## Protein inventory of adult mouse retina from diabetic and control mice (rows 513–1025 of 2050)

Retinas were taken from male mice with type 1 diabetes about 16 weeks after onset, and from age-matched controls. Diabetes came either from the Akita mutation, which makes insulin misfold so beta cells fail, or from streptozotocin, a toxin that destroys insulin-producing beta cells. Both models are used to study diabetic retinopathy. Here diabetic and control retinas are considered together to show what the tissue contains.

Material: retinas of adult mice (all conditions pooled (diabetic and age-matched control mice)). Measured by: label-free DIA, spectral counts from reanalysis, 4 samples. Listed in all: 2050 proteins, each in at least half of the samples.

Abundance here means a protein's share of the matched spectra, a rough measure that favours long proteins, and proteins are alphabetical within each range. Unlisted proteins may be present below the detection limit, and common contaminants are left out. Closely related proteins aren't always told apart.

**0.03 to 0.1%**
* Aarsd1
* Abhd14b
* Acaa1a
* Acadl
* Acadm
* Acadsb
* Acadvl
* Acat2
* Aco1
* Acot7
* Acsl1
* Acsl3
* Actl6a
* Actn1
* Actr3
* Acyp1
* Adh5
* Adk
* Adprh
* Adsl
* Afg3l2
* Ago2
* Ahcyl1
* Aimp1
* Ak1
* Akr1b1
* Akr7a2
* Aldh1l1
* Aldh6a1
* Aldh9a1
* Alg2
* Alyref
* Anxa2
* Anxa7
* Ap3d1
* Apex1
* Apoa1
* Apoe
* Arcn1
* Arf1
* Arhgap1
* Arhgdia
* Arpc1a
* Arpc4
* Asrgl1
* Ass1
* Atic
* Atp1b2
* Atp2b2
* Atp5me
* Atp5mg
* Atp6v0d1
* Atp6v1g2
* Bag6
* Bbs2
* Bcat1
* Bdh1
* Blmh
* Blvra
* Bsn
* Btf3l4
* Bub3
* Ca14
* Cacybp
* Cadm1
* Cadm3
* Calb2
* Calm1
* Calu
* Camk2b
* Caprin1
* Caskin1
* Ccar1
* Cdc37
* Cdc5l
* Cdh2
* Cdk5
* Cdkn2aip
* Cds2
* Chchd3
* Chtop
* Cisd1
* Clasp2
* Cltb
* Cmas
* Cmpk1
* Cnn3
* Cnrip1
* Cops2
* Cops3
* Cops4
* Cops5
* Cops8
* Coro1b
* Coro1c
* Cox4i1
* Cox6c
* Cplx3
* Cpsf7
* Crx
* Cryba1
* Cryba4
* Crygc
* Cryge
* Cryz
* Ctsb
* Ctsd
* Cttn
* Cul3
* Cyc1
* Cycs
* Cygb
* Dbn1
* Dbnl
* Dcps
* Ddost
* Ddx21
* Ddx42
* Ddx6
* Dek
* Dlst
* Dnaja2
* Dnajc5
* Dnajc6
* Dnajc9
* Dnm1l
* Dnpep
* Dpp3
* Dync1i2
* Dync1li1
* Echs1
* Eef1b
* Eftud2
* Eif2s2
* Eif3a
* Eif3d
* Eif4h
* Eif5a
* Elmod2
* Elob
* Enoph1
* Epn1
* Esd
* Etfa
* Ewsr1
* Fabp5
* Faim
* FAM120A
* Fam98b
* Farsa
* Fbl
* Fdps
* Fh
* Fkbp3
* Ftl1
* G3bp2
* Gap43
* Gatd3
* Gbe1
* Get3
* Gm5938
* Gmps
* Gnai2
* Gnas
* Gnat2
* Gnaz
* Gnb2
* Gnb3
* Gnb5
* Gpm6b
* Gprin1
* Gps1
* Gpx4
* Gsn
* Gsr
* Gsto1
* Gtf2f1
* Gtpbp1
* Gucy1b1
* Guk1
* H1-2
* H1-4
* H1-5
* H1f10
* H2bu2
* Hacd3
* Hagh
* Hars1
* Hdgfl2
* Hdgfl3
* Hdhd2
* Hdlbp
* Hint1
* Hmga1
* Hmgb3
* Hnrnpab
* Hnrnpdl
* Hnrnpf
* Hnrnpll
* Hnrnpul1
* Hprt1
* Hsd17b10
* Hsd17b12
* Hsd17b4
* Hspe1
* Htatsf1
* Hyou1
* Iars2
* Ide
* Idh2
* Idh3g
* Igsf8
* Ik
* Impa1
* Impdh2
* Ipo5
* Iqsec3
* Ivd
* Kars1
* Kcnb1
* Khdrbs1
* Kiaa0513
* Kif21a
* Kif2a
* Kpnb1
* Kras
* Ktn1
* Lamb2
* Lancl2
* Lars1
* Lasp1
* Lin7a
* Lman1
* Lrpprc
* Lrrc59
* Lsamp
* Luc7l2
* Luc7l3
* Lyar
* Macf1
* Madd
* Magoh
* Map2k1
* Map7
* Mapk3
* Mapt
* Mat2a
* Me2
* Mif
* Mpp4
* Mtco2
* Mtdh
* Mybbp1a
* Myh14
* Myl12b
* Myl6
* Naca
* Nadk2
* Nap1l4
* Nars1
* Ndrg1
* Ndrg3
* Ndufa10
* Ndufa4
* Ndufa6
* Ndufa8
* Ndufa9
* Ndufb10
* Ndufb6
* Ndufs2
* Ndufs3
* Ndufs4
* Ndufs7
* Nefl
* Negr1
* Nherf1
* Nomo1
* Nop56
* Nop58
* Nrcam
* Ntm
* Nudc
* Nudt21
* Oard1
* Obp1a
* Opa1
* Opn1sw
* Pacsin2
* Pafah1b1
* Pafah1b3
* Paics
* Palm
* Pcbp2
* Pcmt1
* Pdcd6ip
* Pde6d
* Pdia6
* Pdxk
* Pex5l
* Pgm2l1
* Pgp
* Pgrmc1
* Pgrmc2
* Phpt1
* Pitpna
* Pnn
* Poldip3
* Por
* Ppme1
* Ppp1ca
* Ppp3cb
* Prdx3
* Prdx5
* Prep
* Prkaca
* Prkar2a
* Prkca
* Prkcsh
* Prom1
* Prpf6
* Prph2
* Prps1
* Prxl2a
* Psat1
* Psma2
* Psma3
* Psma4
* Psma5
* Psma6
* Psma7
* Psmb3
* Psmb6
* Psmc1
* Psmc3
* Psmd1
* Psmd12
* Psmd2
* Psmd4
* Psmd5
* Pspc1
* Ptbp1
* Ptma
* Ptpa
* Ptpn11
* Puf60
* Pzp
* Q61445, Beta-A3/A1-crystallin
* Rab10
* Rab21
* Rab5c
* Rab6a
* Rac1
* Ranbp3
* Rangap1
* Rap1gds1
* Rars1
* Rbm3
* Rbm8a
* Rcc1
* Rcn1
* Rcn2
* Reep6
* Rhoa
* Rhot1
* Rhot2
* Rnh1
* Rnmt
* Rpl10
* Rpl13
* Rpl13a
* Rpl14
* Rpl15
* Rpl18
* Rpl18a
* Rpl21
* Rpl23
* Rpl26
* Rpl28
* Rpl38
* Rpl5
* Rpl8
* Rpl9
* Rpn2
* Rps11
* Rps13
* Rps14
* Rps15a
* Rps16
* Rps25
* Rps3a
* Rps5
* Rps7
* Rrbp1
* Rsl1d1
* Rtn3
* RTRAF
* Ruvbl1
* Samm50
* Sarnp
* Scamp1
* Scamp5
* Scgb2b2
* Scp2
* Sdhb
* Sec31a
* Septin11
* Septin5
* Serpina1a
* Set
* Sf1
* Sf3a3
* Sfxn5
* Sgta
* Slc16a1
* Slc1a2
* Slc1a3
* Slc4a10
* Slc6a1
* Slc6a11
* Slmap
* Smarca4
* Smarce1
* Sms
* Snca
* Sncb
* Snd1
* Snrnp40
* Snrnp70
* Snrpa
* Snrpd2
* Sntb1
* Snw1
* Snx3
* Sod1
* Sptbn2
* Srp72
* Srrm2
* Srsf2
* Srsf3
* Srsf7
* Stoml2
* Sugt1
* Supt16h
* Supt5h
* Syn2
* Syncrip
* Synpr
* Syp
* Tars1
* Tceal5
* Tfg
* Thop1
* Thumpd1
* Tjp1
* Tnpo1
* Top1
* Tpd52
* Tpd52l2
* Tpr
* Tpt1
* Trnt1
* Tsnax
* Tuba1b
* Tuba4a
* Tubb4a
* Twf1
* Txnl1
* U2af2
* Ube2l3
* Ube2n
* Ubqln2
* Uchl1
* Unc119
* Upf1
* Uqcrb
* Uso1
* Usp14
* Vamp2
* Vapa
* Vars1
* Vat1
* Vdac3
* Wars1
* Xpo1
* Ybx1
* Ywhah
* Zfr
* Znf385a
* Znf512

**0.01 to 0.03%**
* Atp2b4
* Calb1
* Cpt1a
* Dkc1
* Gsk3b
* Itpa
* Kpna2
* Mgll
* Nebl
* Ola1
* Phyhipl
* Psmb2
* Rad21
* Rad23b
* Rpl30
* Sart3
* Septin6
* Sfxn1
* Srsf5
* Tfrc
* Tpm3-rs7
* Tsg101
* Ube2m
* Uqcrq